# Heat shock protein cognate 70 (OJ1754_E06.25), Oryza sativa

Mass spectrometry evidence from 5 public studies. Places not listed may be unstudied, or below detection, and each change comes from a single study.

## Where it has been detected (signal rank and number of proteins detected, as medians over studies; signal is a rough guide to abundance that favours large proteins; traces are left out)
* seedling — rank 580 of 4200 (1 study)
* seed — rank 810 of 6000 (1 study)
* leaf — rank 940 of 7700 (4 studies, 520 to 1400)